Title: RBP4 Retinol-binding protein 4, Homo sapiens

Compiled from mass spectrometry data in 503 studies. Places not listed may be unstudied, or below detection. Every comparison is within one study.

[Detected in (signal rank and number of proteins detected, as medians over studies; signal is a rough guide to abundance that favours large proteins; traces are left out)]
amniotic fluid	#20 of 1700 (2 studies, 9 to 30)
surgical drain fluid	#40 of 1700 (1 study)
kidney tubules	#130 of 5000 (1 study)
kidney tubulointerstitium	#160 of 6800 (1 study)
kidney perfusate	#38 of 310 (1 study)
wound fluid	#60 of 750 (1 study)
aqueous humor	#60 of 740 (6 studies, 42 to 80)
IVF culture medium	#23 of 88 (1 study)
bile	#120 of 2000 (2 studies, 60 to 180)
lymph node perfusate	#110 of 1500 (1 study)
liver perfusate	#36 of 170 (1 study)
drain fluid	#110 of 1500 (1 study)
articular cartilage	#170 of 3800 (2 studies, 72 to 270)
follicular fluid	#69 of 590 (2 studies, 66 to 72)
urine	#88 of 730 (15 studies, middle half 69 to 100)
diffuse intrinsic pontine glioma cells	#170 of 2600 (1 study)
cord blood plasma	#41 of 150 (1 study)
cerebrospinal fluid	#88 of 680 (34 studies, middle half 76 to 120)
aortic valve	#220 of 3800 (1 study)
blood serum	#66 of 320 (34 studies, middle half 57 to 84)
vitreous humor	#96 of 640 (3 studies, 53 to 150)
pancreatic islets	#250 of 3600 (3 studies, 17 to 300)
exhaled breath condensate	#69 of 270 (1 study)
perirhinal cortex	#290 of 4900 (1 study)
blood plasma (Homo sapiens with Severe acute respiratory syndrome coronavirus 2)	#73 of 290 (1 study)
blood plasma	#76 of 320 (75 studies, middle half 62 to 100)
primary hepatocytes	#300 of 4900 (3 studies, 230 to 600)
seroma fluid	#63 of 210 (1 study)
gingival crevicular fluid	#140 of 880 (1 study)
kidney cortex	#340 of 4600 (2 studies, 200 to 470)
exhaled breath condensate (Homo sapiens with Mycobacterium tuberculosis)	#78 of 240 (1 study)
bronchoalveolar lavage fluid	#220 of 1800 (5 studies, 100 to 2400)
synovial fluid	#95 of 310 (3 studies, 82 to 320)
platelet-rich fibrin	#73 of 180 (1 study)
dermal interstitial fluid	#210 of 1300 (1 study)
sonicate fluid	#250 of 1900 (2 studies, 140 to 370)
bronchoalveolar lavage fluid (Homo sapiens with Severe acute respiratory syndrome coronavirus 2)	#160 of 720 (1 study)
mural thrombus	#250 of 1700 (1 study)
uterine fluid	#300 of 2400 (1 study)
tear fluid	#330 of 2700 (6 studies, 240 to 1100)
femoral artery	#390 of 3600 (1 study)
head and neck squamous cell carcinoma tumor	#660 of 9200 (1 study)
kidney	#380 of 2700 (10 studies, middle half 240 to 580)
dental pulp	#210 of 870 (1 study)
entorhinal cortex	#510 of 4800 (1 study)
meninges	#410 of 3100 (1 study)
metastatic pancreatic ductal adenocarcinoma tumor	#620 of 7000 (1 study)
vertebra bone marrow	#560 of 5400 (1 study)
HepaRG cells	#360 of 2100 (2 studies, 300 to 420)
NP/inner annulus fibrosus	#240 of 990 (1 study)
skeletal muscle interstitial fluid	#150 of 380 (1 study)
thoracic aorta	#650 of 6800 (1 study)
subcutaneous adipose tissue	#450 of 3100 (4 studies, 210 to 680)
seminal vesicle	#350 of 1800 (1 study)
inner annulus fibrosus	#260 of 970 (1 study)
thrombus	#410 of 2300 (1 study)
nucleus pulposus	#250 of 830 (1 study)
blood	#280 of 950 (3 studies, 240 to 2000)
nasal secretions	#340 of 1400 (1 study)
skull bone marrow	#600 of 4300 (1 study)
myocardium	#720 of 6000 (1 study)
glomeruli	#610 of 3800 (2 studies, 590 to 630)
CA1 region of hippocampus	#720 of 5300 (1 study)
tubulointerstitium	#350 of 1300 (1 study)
gingival crevicular fluid (Homo sapiens with microbial community)	#530 of 2500 (1 study)
prostate	#540 of 2500 (3 studies, 390 to 1000)
outer annulus fibrosus	#420 of 1500 (1 study)
liver	#740 of 4700 (21 studies, middle half 500 to 1200)
synovial membrane	#910 of 7000 (1 study)
skull	#730 of 4200 (2 studies, 180 to 1300)
urinary bladder	#760 of 4600 (1 study)
saliva	#330 of 820 (5 studies, 230 to 570)
tonsil	#540 of 2200 (1 study)
mitral valve	#660 of 3000 (1 study)
mammary gland	#380 of 950 (1 study)
left atrium	#890 of 5300 (1 study)
sural nerve	#380 of 920 (1 study)
tear fluid and conjunctival cells	#420 of 1100 (1 study)
right atrium	#940 of 5200 (2 studies)
lymph node	#580 of 2000 (1 study)
coronary artery	#390 of 880 (1 study)
abdominal aorta	#320 of 600 (1 study)
hepatocyte spheroids	#750 of 3200 (3 studies, 190 to 920)
liver metastasis	#1100 of 7000 (1 study)
melanoma	#1100 of 6100 (2 studies)
breast	#710 of 2600 (5 studies, 410 to 1200)
carotid artery	#670 of 2200 (1 study)
liver spheroids	#910 of 3700 (2 studies, 320 to 1500)
hepatocytes	#920 of 3500 (7 studies, 460 to 1300)
anus	#780 of 2600 (1 study)
carotid atherosclerotic plaque	#870 of 3000 (2 studies, 680 to 1100)
dermis	#450 of 810 (1 study)
colon	#1100 of 4300 (4 studies, 940 to 2300)
thyroid	#730 of 2000 (2 studies, 670 to 790)
visceral adipose tissue	#780 of 2300 (3 studies, 220 to 1300)
glomerulus	#720 of 1900 (3 studies, 570 to 880)
seminal plasma	#470 of 780 (1 study)
pelvis bone marrow	#1300 of 5500 (1 study)
pelvis	#1300 of 5400 (1 study)
peripheral blood AML blasts	#1300 of 5500 (1 study)
heart	#1100 of 4200 (3 studies, 720 to 1200)
CD4+CCR6+ T cells	#1200 of 5000 (1 study)
skin	#1100 of 3400 (9 studies, middle half 450 to 1300)
sputum	#760 of 1800 (2 studies, 360 to 1200)
muscle-tendon tissue	#1000 of 3000 (1 study)
left ventricle myocardium	#970 of 2700 (2 studies, 750 to 1200)
semen	#800 of 1800 (1 study)
left ventricle	#1400 of 5000 (5 studies, 740 to 2600)
tumor interstitial fluid	#910 of 2200 (1 study)
ovarian tumor	#1700 of 7300 (3 studies, 1100 to 2800)
peripheral blood leukemia cells	#1500 of 5600 (3 studies, 1500 to 1700)
lung	#1100 of 3200 (6 studies, 890 to 2100)
soleus muscle	#1200 of 3600 (1 study)
pleura	#1500 of 5500 (1 study)
appendix	#910 of 2000 (1 study)
skeletal muscle	#1000 of 2400 (12 studies, middle half 640 to 1700)
umbilical cord blood	#960 of 2200 (1 study)
left atrial appendage	#960 of 2200 (1 study)
vertebra	#1600 of 5700 (1 study)
right atrial appendage	#1300 of 3900 (1 study)
pancreatic stroma	#1600 of 5300 (1 study)
paraganglioma	#1300 of 3500 (1 study)
placenta	#1100 of 2500 (1 study)
saliva (microbial community with Homo sapiens)	#760 of 1100 (1 study)
colorectal tumor	#1500 of 4000 (3 studies, 1400 to 2200)
AML blasts	#1700 of 5000 (1 study)
mature scar	#900 of 1400 (1 study)
right ventricle myocardium	#1200 of 2600 (1 study)
melanoma tumor	#1300 of 2700 (1 study)
pancreatic tumor	#1300 of 2600 (3 studies, 610 to 1500)
interventricular septum	#1900 of 5400 (1 study)
type 2 skeletal muscle fibers	#1100 of 1900 (1 study)
intermediate monocytes	#1700 of 4100 (1 study)
lung tumor	#2000 of 5700 (4 studies, 1300 to 4000)
pancreas	#1800 of 4500 (5 studies, 1100 to 2900)
bile duct	#1900 of 4600 (1 study)
craniopharyngioma	#1700 of 3600 (1 study)
infrarenal aorta	#1400 of 2300 (1 study)
exocrine pancreas parenchyma	#2200 of 5900 (1 study)
colon mucosa	#1600 of 3300 (3 studies, 1100 to 2400)
rectal cancer	#1800 of 4000 (1 study)
ovarian carcinoma	#2000 of 4400 (1 study)
colon submucosa/wall	#1600 of 3000 (1 study)
thyroid gland	#1900 of 4100 (2 studies, 1500 to 2300)
ascending colon	#1400 of 2300 (1 study)
ovary	#1800 of 3600 (2 studies, 510 to 3100)
oral squamous cell carcinoma	#2100 of 4600 (1 study)
anterior lens capsule	#2300 of 5500 (1 study)
glioblastoma	#2000 of 4300 (2 studies, 1500 to 2600)
brain	#2600 of 6300 (1 study)
fibroblastic foci	#1700 of 2700 (1 study)
tumor	#2700 of 6200 (1 study)
platelets	#2000 of 3500 (2 studies, 1800 to 2200)
jejunal mucosa	#2800 of 6400 (1 study)
heart left ventricle	#2700 of 5500 (3 studies, 1900 to 3300)
adrenal gland	#2900 of 6300 (3 studies, 1100 to 4200)
naive T cells	#2800 of 5400 (1 study)
breast tumor	#2700 of 4900 (3 studies, 1700 to 3000)
esophagus	#2600 of 4600 (4 studies, 1300 to 3700)
olfactory mucosa	#2200 of 3300 (1 study)
high-grade glioma	#2700 of 4600 (1 study)
medulloblastoma	#3500 of 7700 (2 studies, 2900 to 4200)
CD34+ bone marrow cells	#2800 of 4100 (1 study)
frontal cortex	#3400 of 5500 (2 studies, 2600 to 4200)
exocrine pancreas	#3800 of 6700 (1 study)
medulloblastoma tumor	#4300 of 8300 (1 study)
cerebral cortex	#3900 of 6200 (2 studies, 3700 to 4000)
hippocampal graft (Homo sapiens with Mus musculus)	#5100 of 7600 (1 study)

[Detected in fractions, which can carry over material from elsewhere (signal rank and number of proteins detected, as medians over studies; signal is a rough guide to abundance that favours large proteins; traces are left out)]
urine, light chain extract	#4 of 160 (1 study)
HepG2 cells, culture medium	#22 of 1100 (1 study)
amniotic fluid, depleted of abundant proteins (Homo sapiens with Human cytomegalovirus)	#38 of 960 (1 study)
synovial fluid, depleted of abundant proteins	#27 of 350 (1 study)
aqueous humor, depleted of abundant proteins	#35 of 530 (1 study)
primary hepatocytes, culture medium	#60 of 870 (1 study)
blood plasma, depleted of abundant proteins	#47 of 460 (37 studies, middle half 30 to 63)
blood serum, depleted of abundant proteins	#48 of 430 (18 studies, middle half 41 to 71)
vitreous humor, depleted of abundant proteins	#35 of 210 (1 study)
hemodialysis filter membrane eluate, eluate	#81 of 1000 (1 study)
blood plasma, depleted of abundant proteins (Homo sapiens with Salmonella enterica)	#48 of 350 (1 study)
blood plasma, HDL	#39 of 200 (1 study)
blood plasma, extracellular vesicles	#82 of 740 (5 studies, 55 to 190)
bronchoalveolar lavage fluid, depleted of abundant proteins	#84 of 720 (1 study)
cerebrospinal fluid, depleted of abundant proteins	#92 of 750 (3 studies, 45 to 160)
kidney tubulointerstitium, extracellular matrix-enriched fraction	#170 of 1500 (1 study)
ascites, depleted of abundant proteins	#92 of 420 (1 study)
cerebrospinal fluid, extracellular vesicles	#170 of 1300 (1 study)
urine, extracellular vesicles	#200 of 1400 (6 studies, 7 to 540)
blood, depleted of abundant proteins	#170 of 710 (1 study)
blood plasma, perchloric acid-soluble fraction	#170 of 660 (1 study)
leukocyte- and platelet-rich fibrin, culture medium	#220 of 900 (1 study)
aorta, whole extract	#370 of 2000 (1 study)
platelets, secretome	#360 of 1900 (1 study)
glomerulus, extracellular matrix-enriched fraction	#280 of 1100 (1 study)
liver, RIPA-soluble fraction	#430 of 2200 (1 study)
cerebrospinal fluid, bead-enriched fraction	#360 of 1500 (1 study)
skin, cellular extract	#380 of 1500 (1 study)
liver, microsomes	#740 of 3800 (1 study)
glomerulus, cellular fraction	#640 of 2300 (1 study)
liver, low-speed pellet	#1100 of 3600 (1 study)

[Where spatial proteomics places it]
endoplasmic reticulum (UniProt gives secreted)	SGBS adipocytes
cytosol (UniProt gives secreted)	SGBS preadipocytes

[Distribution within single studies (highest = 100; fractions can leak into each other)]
hepatocytes 100, Kupffer cells 3, hepatic stellate cells 1
adipocytes 100, white adipose tissue 90, stromal vascular fraction 49
fractions of blood plasma: depleted of abundant proteins 100, extracellular vesicles 42, whole 22

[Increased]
MIS-C fully recovered vs MIS-C acute stage [blood plasma of children]: 3.7× (n=8)
chronic antibody-mediated rejection vs stable kidney transplant recipients [blood plasma of adult humans]: 1.9× (n=19)
1 month after liposomal amphotericin B treatment vs active disease before treatment [plasma-derived extracellular vesicles from patients with visceral leishmaniasis]: 2.9× (n=3, technical repeats)
3 months after liposomal amphotericin B treatment vs active disease before treatment [plasma-derived extracellular vesicles from patients with visceral leishmaniasis]: 2.3× (n=3, technical repeats)
4 months after COVID-19 vs acute phase [serum from human adults depleted of abundant proteins]: 1.7× (n=16)
complicated lesion vs healthy artery [human carotid artery tissue]: quantified only in Complicated lesion (n=5)
complicated lesion vs atheromatous plaque [human carotid artery tissue]: quantified only in Complicated lesion (n=5)
aneurysm tissue without thrombus vs control aorta [infrarenal abdominal aorta tissue from human adults]: 2.7× (n=5)
hepatocellular carcinoma vs intrahepatic cholangiocarcinoma on normal liver [fresh-frozen tumour tissue from patients with liver or bile duct cancers]: 22× (n=6)
HFrEF with right ventricular dysfunction vs non-failing donor hearts [right ventricular myocardium of human hearts]: 1.9× (n=10)
CKD stage 5 vs healthy controls [urine of adult people]: 16× (n=6)
CKD stage 5 vs CKD stage 1 [urine of adult people]: 21× (n=9)
recipients 4 weeks after transplantation vs donors before transplantation [urine of people in living kidney transplantation]: 32× (n=23)
recipients 1 year after transplantation vs donors before transplantation [urine of people in living kidney transplantation]: 14× (n=4)
reconditioning with whole blood vs decellularized [tissue-engineered human veins]: 4× (n=15)

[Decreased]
adrenocortical tumour vs normal adrenal tissue [adrenal gland tissue from children]: 1.9× (n=32)
about 31-33 weeks vs about 26 weeks of gestation [albumin-depleted amniotic fluid from pregnant women]: 1.5× (n=7)
COVID-19 pneumonia vs healthy donors [Top14 abundant-protein-depleted blood plasma from adult humans]: 1.8× (n=10)
MIS-C acute stage vs febrile viral infection [blood plasma of children]: 2.3× (n=16)
7 days storage vs immediate processing, citrate tube [large extracellular vesicles isolated from blood plasma of healthy adults]: 14× (n=3)
after vs before LVAD implantation in heart failure patients [blood plasma of human adults with end-stage heart failure]: 1.7× (n=10)
cholangiocarcinoma vs normal [abundant-protein-depleted serum from human adults]: 1.5× (n=10)
gastric carcinoma after surgery vs healthy controls [low molecular weight protein fraction of human serum]: 1.8× (n=13)
COVID-19 patients vs healthy controls [high-abundance-protein-depleted serum from adult humans]: 1.6× (n=7)
activated TB vs controls [serum extracellular vesicles from healthy adult volunteers in a TB risk study]: 1.7× (n=16)
prevalent TB vs controls [serum extracellular vesicles from healthy adult volunteers in a TB risk study]: 1.5× (n=16)
prevalent tuberculosis vs controls [extracellular vesicles isolated from human serum]: 1.5× (n=16)
tuberculosis at diagnosis vs controls [extracellular vesicles isolated from human serum]: 1.7× (n=16)
tuberculosis at diagnosis vs the same cases at baseline [extracellular vesicles isolated from human serum]: 1.8× (n=16)
ARDS vs healthy controls [serum from human adults]: 2.8× (n=5)
ventilator-associated pneumonia vs healthy controls [serum from human adults]: 1.7× (n=4)
triple-negative breast tumor vs matched adjacent non-tumor tissue [surgically resected breast tissue from patients with triple-negative breast cancer]: 2.9× (n=9)
1% blood spike-in vs no blood [cerebrospinal fluid from human donors]: 2× (n=4)
primary colorectal cancer tumour vs normal colon tissue [formalin-fixed paraffin-embedded tissue from colorectal cancer patients]: 2.2× (n=16)
colorectal adenocarcinoma vs matched benign colonic mucosa [colorectal adenocarcinoma tissue of colorectal cancer patients vs colonic mucosa of colorectal cancer patients]: 1.7× (n=15)
low-dose deoxynivalenol vs DMSO vehicle [differentiated human HepaRG hepatocyte-like cells]: 3× (n=4)
middle-dose deoxynivalenol vs DMSO vehicle [differentiated human HepaRG hepatocyte-like cells]: 3.6× (n=4)
high-dose deoxynivalenol vs DMSO vehicle [differentiated human HepaRG hepatocyte-like cells]: 4.7× (n=4)
serum-free substitute vs fetal bovine serum at seeding, 2 weeks culture [3D spheroids of primary human hepatocytes]: 1.6× (n=4)
serum-free substitute vs fetal bovine serum at seeding, 3 weeks culture [3D spheroids of primary human hepatocytes]: 1.8× (n=4)
chromophobe renal cell carcinoma tumour vs adjacent healthy kidney tissue [adjacent non-tumour kidney tissue from patients with chromophobe renal cell carcinoma]: 13× (n=10)
lung adenocarcinoma vs matched adjacent normal lung [surgically resected lung tissue from lung adenocarcinoma patients]: 1.9× (n=22)
lung tumor vs normal tumor-adjacent tissue [lung tissue of non-small cell lung cancer patients]: 2× (n=25)

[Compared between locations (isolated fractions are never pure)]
primary adipocytes vs stromal vascular fraction [Homo sapiens]: 2.1× higher (n=7)
anion exchange late peak vs protein extract [guanidine-HCl extracts of thoracic aortic aneurysm tissue from patients]: quantified only in Protein extract (n=3)
heparin cation exchange peak vs protein extract [guanidine-HCl extracts of thoracic aortic aneurysm tissue from patients]: quantified only in Protein extract (n=4)
extracellular vesicles vs input CSF [Homo sapiens cerebrospinal fluid]: 2.7× lower (n=2, technical repeats)
hepatic stellate cells vs hepatocytes [Homo sapiens]: 260× lower (n=3)
left atrium vs left ventricle [human heart tissue biopsies from patients undergoing mitral valve surgery]: 2.1× higher (n=3)
islets vs exocrine tissue, non-pregnant [Homo sapiens]: 18× higher (n=6)
stroma vs tumor epithelium [Homo sapiens]: 2.1× higher (n=15)
red blood cells vs dermal interstitial fluid [Homo sapiens]: 1200× lower (n=5)
subacromial bursa vs supraspinatus tendon [Homo sapiens]: 2.5× lower (n=7)
whole adipose tissue vs stromal vascular fraction [Homo sapiens]: 1.8× higher (n=7)